# Mus musculus Imp4 – U3 small nucleolar ribonucleoprotein protein IMP4

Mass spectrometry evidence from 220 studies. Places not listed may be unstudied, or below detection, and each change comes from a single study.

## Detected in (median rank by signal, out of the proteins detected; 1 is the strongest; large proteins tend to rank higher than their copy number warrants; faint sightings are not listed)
• BMA3.1A7 cells: rank 930 of 5500 (1 study)
• tenocytes: rank 990 of 6200 (1 study)
• CGR8 cells: rank 1000 of 6000 (1 study)
• pluripotent stem cells: rank 1200 of 7000 (1 study)
• J774A.1 cells: rank 1200 of 5900 (1 study)
• γδT17 cells: rank 1200 of 6100 (1 study)
• cancer-associated fibroblasts: rank 1300 of 5500 (1 study)
• MEF cells: rank 1200 of 5100 (1 study)
• hematopoietic progenitor cells: rank 1500 of 6600 (1 study)
• activated CD4+ T cells: rank 1300 of 4600 (2 studies, 1200 to 1300)
• B16-F10 cells: rank 1600 of 7400 (1 study)
• hepatoma cells: rank 1800 of 8600 (1 study)
• astrocytes: rank 1500 of 5500 (1 study)
• retinal progenitor cells: rank 1400 of 4700 (1 study)
• blastocyst: rank 1300 of 4300 (4 studies, 1100 to 2500)
• bone marrow inflammatory monocytes: rank 1700 of 6700 (1 study)
• immortalized bone marrow-derived macrophages: rank 1500 of 4800 (4 studies, 1200 to 1800)
• spermatocytes: rank 1800 of 7000 (1 study)
• N9 microglia: rank 1800 of 6300 (1 study)
• IMG microglial cells: rank 2000 of 7700 (2 studies, 1600 to 2300)
• blood progenitor cells: rank 2000 of 8300 (1 study)
• Neuro-2a cells: rank 1900 of 6900 (3 studies, 1800 to 2000)
• Hoxb8 progenitor cells: rank 1600 of 4800 (1 study)
• small cell lung cancer cells: rank 1800 of 5700 (1 study)
• immortalized macrophages: rank 1700 of 4900 (1 study)
• kidney medullary cells: rank 1600 of 4200 (1 study)
• CD8+ T cells: rank 2000 of 6600 (13 studies, middle half 1300 to 2200)
• T-cell blasts: rank 1600 of 4100 (1 study)
• primary myoblasts: rank 1800 of 5000 (2 studies, 1700 to 2000)
• embryonic stem cells: rank 1800 of 4900 (20 studies, middle half 1200 to 2300)
• spermatogonia: rank 2000 of 5900 (2 studies, 1900 to 2100)
• Hepa 1-6 cells: rank 2100 of 6100 (2 studies, 1700 to 2500)
• pancreatic epithelial cells: rank 2000 of 5400 (1 study)
• fetal liver HSPCs: rank 1700 of 3800 (1 study)
• muscle stem cells: rank 2200 of 6900 (1 study)
• Y1 cells: rank 1600 of 3400 (1 study)
• BV-2 cells: rank 2100 of 6200 (3 studies, 1300 to 3200)
• CD4+ T cells: rank 2300 of 7100 (6 studies, 1900 to 4000)
• activated B cells: rank 2500 of 7800 (2 studies, 1500 to 3500)
• RAW264.7 cells: rank 2100 of 5300 (3 studies, 1600 to 2800)
• intestinal crypts: rank 1800 of 3800 (2 studies)
• gastruloids: rank 2100 of 5000 (1 study)
• NSC-34 cells: rank 2400 of 6300 (1 study)
• posterior presomitic mesoderm: rank 2600 of 7400 (1 study)
• marginal zone B cells: rank 2100 of 4900 (1 study)
• splenic marginal zone B cells: rank 2100 of 4900 (1 study)
• T cells: rank 2500 of 6800 (2 studies, 1800 to 3300)
• naive CD4+ T cells: rank 1900 of 3800 (3 studies, 1900 to 2100)
• pancreatic cancer organoids: rank 2200 of 5100 (1 study)
• Th2 cells: rank 2600 of 7200 (2 studies, 2000 to 3300)
• E0771 cells: rank 2400 of 6000 (1 study)
• Ba/F3 cells: rank 2300 of 5300 (2 studies, 2000 to 2600)
• embryonic fibroblasts: rank 2500 of 6400 (17 studies, middle half 2100 to 3200)
• cytotoxic T cells: rank 2600 of 6600 (5 studies, 2100 to 3300)
• mini-oocytes: rank 2500 of 6000 (1 study)
• anterior presomitic mesoderm: rank 2800 of 7500 (1 study)
• MH22a cells: rank 2600 of 6300 (1 study)
• LM3 cells: rank 2500 of 5800 (1 study)
• mIMCD-3 cells: rank 2300 of 5100 (2 studies, 1800 to 2800)
• somites: rank 2800 of 7500 (1 study)
• lung adenocarcinoma cells: rank 2500 of 5500 (1 study)
• naive CD8+ T cells: rank 2300 of 4300 (1 study)
• splenic red pulp macrophages: rank 2800 of 6400 (1 study)
• muscle satellite cells: rank 1800 of 2700 (1 study)
• fibroblasts: rank 2800 of 6400 (2 studies, 2700 to 2800)
• thymus: rank 3200 of 7900 (2 studies, 2500 to 3800)
• LLC cells: rank 2600 of 5500 (1 study)
• C2C12 cells: rank 2800 of 6100 (2 studies, 2200 to 3300)
• lymph node T cells: rank 3000 of 7000 (1 study)
• pre-B cells: rank 2000 of 3100 (1 study)
• pancreatic cancer cells: rank 3100 of 7100 (1 study)
• Th17 cells: rank 2500 of 4600 (2 studies, 1500 to 3500)
• lineage-negative bone marrow cells: rank 2400 of 4000 (1 study)
• spleen B cells: rank 2900 of 5900 (2 studies, 2700 to 3000)
• lung tumor: rank 2800 of 5500 (1 study)
• NIH-3T3 cells: rank 3000 of 6200 (4 studies, 1600 to 3700)
• small intestine epithelium: rank 2700 of 4900 (1 study)
• intestinal organoids: rank 2800 of 5300 (2 studies, 2700 to 3000)
• ML-1 cells: rank 3300 of 7000 (1 study)
• head: rank 3000 of 5800 (1 study)
• hepatocytes: rank 3200 of 6600 (3 studies, 450 to 4300)
• colon epithelium (Mus musculus with Citrobacter rodentium): rank 3200 of 6300 (1 study)
• neural stem cells: rank 3200 of 6000 (2 studies, 1900 to 4400)
• Pfa1 cells: rank 2600 of 4100 (1 study)
• microglia: rank 3600 of 7200 (4 studies, 2300 to 5800)
• embryo: rank 3100 of 5400 (2 studies, 2800 to 3400)
• spleen: rank 3800 of 8100 (5 studies, 3600 to 4700)
• cortical neurons: rank 4000 of 8600 (1 study)
• peritoneal macrophages: rank 3600 of 6800 (1 study)
• intestinal epithelial cells: rank 3700 of 7300 (1 study)
• ovary: rank 3900 of 7900 (1 study)
• activated splenocytes: rank 3100 of 5000 (1 study)
• colon: rank 4300 of 9400 (2 studies, 4100 to 4600)
• B16 cells: rank 3400 of 5600 (1 study)
• paw skin: rank 3800 of 6900 (2 studies, 3400 to 4200)
• liver: rank 3900 of 7400 (6 studies, 1900 to 5100)
• bone marrow-derived macrophages: rank 3900 of 7100 (4 studies, 3300 to 4700)
• spinal cord stem cell cultures: rank 4100 of 7700 (1 study)
• round spermatids: rank 4000 of 7000 (1 study)
• MutuDC cells: rank 3800 of 6400 (1 study)
• colon epithelial cells: rank 4200 of 7700 (1 study)
• AML cells: rank 3600 of 5600 (1 study)
• B cells: rank 4000 of 6800 (2 studies, 3500 to 4500)
• cortical astrocytes: rank 4000 of 6500 (1 study)
• mast cells: rank 4300 of 6600 (1 study)
• cardiac outflow tract: rank 4300 of 6200 (1 study)
• pancreas: rank 4700 of 7400 (2 studies, 4500 to 4900)
• cultured microglia: rank 4600 of 7000 (1 study)
• small intestine: rank 4600 of 6900 (1 study)
• spinal cord macrophages: rank 5200 of 8400 (1 study)
• lung: rank 5400 of 9100 (2 studies, 4500 to 6400)
• embryo head: rank 5000 of 7400 (1 study)
• testis: rank 5300 of 8400 (3 studies, 3800 to 5600)
• primary neurons: rank 5700 of 9200 (1 study)
• brown adipose tissue: rank 5400 of 7900 (1 study)
• thoracic aorta: rank 5500 of 7900 (1 study)
• subcutaneous adipose tissue: rank 5800 of 8700 (1 study)
• visceral adipose tissue: rank 5800 of 8700 (1 study)
• MIN6 cells: rank 5700 of 8300 (1 study)
• kidney glomerulus: rank 5900 of 8800 (1 study)

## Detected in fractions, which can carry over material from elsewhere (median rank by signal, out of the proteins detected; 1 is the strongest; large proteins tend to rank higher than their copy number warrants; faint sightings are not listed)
• brain endothelial cells, extracellular vesicles: rank 93 of 4900 (1 study)
• pluripotent stem cells, chromatin: rank 190 of 5600 (1 study)
• embryonic stem cells, chromatin: rank 390 of 3500 (5 studies, 89 to 930)
• embryonic stem cells, mitotic chromosomes: rank 420 of 3100 (1 study)
• leptotene/zygotene spermatocytes, chromatin: rank 320 of 1700 (1 study)
• embryonic stem cells, nucleus: rank 740 of 4900 (2 studies, 550 to 920)
• C2C12 cells, nucleus: rank 820 of 5800 (1 study)
• stem cells, chromatin: rank 1200 of 4600 (1 study)
• mesothelial cells, membranes: rank 1400 of 6000 (1 study)
• early differentiated embryonic stem cells, chromatin: rank 1300 of 4200 (1 study)

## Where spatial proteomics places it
• nucleus, non-chromatin: E14TG2a cells
• nucleus: RAW264.7 cells

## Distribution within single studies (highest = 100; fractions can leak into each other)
• blastocyst 100, morula 61, 8-cell embryo 47, 4-cell embryo 19, down to late 1-cell embryo 6
• BV-2 cells 100, microglia 56, cultured microglia 15
• fractions of neural stem cells: nucleus 100, whole 20, cytosol 17

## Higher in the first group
• 8-cell embryo vs 4-cell embryo, in mouse oocytes and preimplantation embryos: 2.5× (n=3)
• LPS + IL-4 stimulation vs naive, in primary B cells from mouse lymph nodes, activated in culture: 3.9× (n=3)
• activated vs naive, in primary B cells from mouse lymph nodes: 4.7× (n=3)
• anti-CD40 (40 h) vs naive, in B cells purified from lymph nodes of adult C57BL/6 mice: 1.7× (n=3)
• anti-CD40 + IL-4 (40 h) vs naive, in B cells purified from lymph nodes of adult C57BL/6 mice: 3.4× (n=3)
• anti-IgM (40 h) vs naive, in B cells purified from lymph nodes of adult C57BL/6 mice: 2.6× (n=3)
• anti-IgM + anti-CD40 (40 h) vs naive, in B cells purified from lymph nodes of adult C57BL/6 mice: 3.2× (n=3); this study has 2 more such comparisons
• blastocyst vs full-grown oocyte, in blastocysts from C57BL/6J female x PWK/PhJ male mice, cultured in vitro from 8-cell embryos vs full-grown oocytes of C57BL/6J female mice: quantified only in Blastocyst (n=2)
• leukemia with heterozygous mutant IL7R vs control pro/pre-B cells, in sorted CD45-intermediate B220-intermediate IgM-negative pro- and pre-B cell precursors from bone marrow of mice: 1.8× (n=3)
• leukemia with homozygous mutant IL7R vs control pro/pre-B cells, in sorted CD45-intermediate B220-intermediate IgM-negative pro- and pre-B cell precursors from bone marrow of mice: 1.9× (n=3)
• CD3/CD28 stimulation for 48 h vs not stimulated, Foxk1 knockout, in CD8+ T cells from wild-type mice: 1.6× (n=4)
• wild-type C. rodentium-attached cells (6 dpi) vs uninfected, in EpCAM+ colonic epithelial cells sorted from distal colon of C57BL/6 mice: 1.6× (n=3)
• CRM12 C. rodentium-attached cells (6 dpi) vs uninfected, in EpCAM+ colonic epithelial cells sorted from distal colon of C57BL/6 mice: 1.7× (n=3)
• CYLD-deficient vs wild-type, day 4 of reprogramming, in mouse embryonic fibroblasts and early iPSC colonies during reprogramming with Yamanaka factors: 2× (n=3)
• day 3 vs day 0 of reprogramming, wild-type, in mouse embryonic fibroblasts and early iPSC colonies during reprogramming with Yamanaka factors: 2.4× (n=3)
• day 3 vs day 0 of reprogramming, CYLD-deficient, in mouse embryonic fibroblasts and early iPSC colonies during reprogramming with Yamanaka factors: 2.1× (n=3)
• serum/LIF steady state vs 2iL ground state, in mouse E14Tg2a embryonic stem cells: 1.6× (n=3)
• epiblast-like stem cells (72 h) vs 2iL ground state, in mouse E14Tg2a embryonic stem cells: 1.5× (n=3)
• 2iL to serum/LIF for 1 day vs 2iL, in mouse E14Tg2a embryonic stem cells: 1.6× (n=3)
• 2iL to serum/LIF for 3 days vs 2iL, in mouse E14Tg2a embryonic stem cells: 1.7× (n=3)
• 2iL to serum/LIF for 7 days vs 2iL, in mouse E14Tg2a embryonic stem cells: 1.7× (n=3)
• LPS (6 h) vs untreated, in MARCKS knockout cells, in immortalized mouse macrophages with CRISPR MARCKS knockout: 1.6× (n=3)
• wild-type Citrobacter rodentium infection vs uninfected, in intestinal epithelial cells isolated from the colon of mice: 2× (n=2)
• late 2-cell embryo vs late 1-cell embryo, in mouse oocytes and preimplantation embryos: 2.4× (n=3)
• liver-specific Lonp1 knockout vs wild type, in liver of mice: 3.3× (n=3)
• low arginine vs normal arginine medium, both with DMSO, in mouse MBEC4 brain microvascular endothelial cells: 1.7× (n=3)
• low arginine vs normal arginine medium, both with GCN2iB, in mouse MBEC4 brain microvascular endothelial cells: 1.8× (n=3)
• osmotic stress (sucrose 450 mosm/L, 24 h) vs control medium, both mock transfected, in mouse embryonic fibroblast (MEF) cells: 1.7× (n=5)
• anoxia vs normoxia, both in soft collagen matrix, in NIH 3T3 mouse fibroblasts embedded in 3D collagen type I matrices: 2.8× (n=3)

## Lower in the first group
• Myc knockout vs control, in splenic follicular B cells from mice, sorted and activated in culture with anti-IgM and IL-4 for 24 h: 1.6× (n=3)
• C. rodentium-attached vs non-attached cells, wild-type infection at 6 dpi, in EpCAM+ colonic epithelial cells sorted from distal colon of C57BL/6 mice: 2× (n=3)
• C. rodentium-attached vs non-attached cells, CRM12 infection at 6 dpi, in EpCAM+ colonic epithelial cells sorted from distal colon of C57BL/6 mice: 1.5× (n=3)
• oxaliplatin (50 uM, 48 h) vs vehicle, in cultured dorsal root ganglion explants of adult wild-type mice: 2.3× (n=4)
• oxaliplatin (25 uM, 48 h) vs vehicle, in cultured dorsal root ganglion explants of adult wild-type mice: 1.7× (n=4)
• day 4 neutrophils vs day 0 progenitors, control cells, in neutrophils differentiated from mouse Hoxb8 cells for 4 days vs mouse Hoxb8 cell-derived progenitors, before differentiation: quantified only in d0 control (n=3)
• differentiated enterocyte-like state (Wnt inhibition with IWP-2) vs crypt-like state (Wnt stimulation with CHIR99021), in mini-gut organoids grown from mouse Lgr5+ intestinal stem cells in Matrigel: 4.2× (n=3)
• differentiated (Wnt inhibition, IWP-2) vs crypt-like (Wnt stimulation, CHIR99021), in mini-gut organoids grown in Matrigel from mouse Lgr5+ intestinal stem cells: 4.1× (n=3)
• Neisseria OMVs (50 µg/mL, 24 h) vs PBS, in mouse macrophages in culture: 1.8× (n=3)
• IL-4 vs untreated, in cultured primary mouse mast cells: 1.9× (n=4)
• IgE and IL-4 vs untreated, in cultured primary mouse mast cells: 2.3× (n=4)
• IL-4 and IL-33 vs untreated, in cultured primary mouse mast cells: 1.6× (n=4)
• tirapazamine-resistant subline (kept in 5 µM tirapazamine) vs parental line, in mouse MH22a hepatoma cells: 1.3× (n=3)
• 24 h activation with anti-CD3/CD28 vs resting, young mice, in naive CD4+ T cells purified from spleens of mice: 3.1× (n=3)
• postnatal day 5 vs day 2, in oocytes isolated from mouse ovaries: 3.2× (n=6)
• IFN-γ activation vs resting, in phagosomes isolated from RAW264.7 mouse macrophages: quantified only in resting (n=3)
• cold (5 °C) vs thermoneutral (30 °C), 3 weeks, in subcutaneous white adipose tissue of male C57BL/6J mice: 2.6× (n=5)

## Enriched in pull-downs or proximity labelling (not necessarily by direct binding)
• Mta2-GFP pull-down vs untagged control pull-down, both after Mbd3 deletion, in anti-GFP pull-downs from nuclear extracts of mouse E14 embryonic stem cells: quantified only in Mta2 bait Mbd3 deleted (n=3, technical repeats)
• flow-sorted mitotic chromosomes vs mitotic lysate pellet, in mitotic lysate pellet of metaphase-arrested mouse E14Tg2a embryonic stem cells: 5× (n=3)
• EU-labelled vs no-EU control, 0 h of NANOG degradation, in EU-RNA click-chemistry pull-downs from mouse embryonic stem cells: quantified only in EU 0 h (n=3)
• EU-labelled vs no-EU control, 2 h of NANOG degradation, in EU-RNA click-chemistry pull-downs from mouse embryonic stem cells: quantified only in EU 2 h (n=3)
• Biotin-pd7SK pull-down vs scrambled Biotin-scr control, in streptavidin pull-downs with biotinylated RNA oligonucleotides from lysate of mouse NSC-34 cells: quantified only in 7SK pull-down (n=3)
• EED pull-down from wild-type vs Eed knockout cells, in anti-EED pull-downs from mouse trophoblast stem cells: quantified only in wild type (n=3)

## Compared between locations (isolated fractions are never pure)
• nucleus vs whole cell input, in mouse neural stem cells: 5.2× higher (n=4)
• nucleus vs cytosol, in mouse neural stem cells: 6× higher (n=4)
• exosomes vs parental cell lysate, in Mus musculus T-cell blasts: 20× lower (n=3)
• TIS vs parental cell lysate, in Mus musculus T-cell blasts: 9.7× lower (n=3)

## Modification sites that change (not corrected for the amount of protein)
• Y226 phosphotyrosine (Q8VHZ7): Fgfr2 lacking exon 18 vs full-length Fgfr2, in mouse NMuMG mammary epithelial cells stably expressing the indicated construct: 2.6× higher (n=3)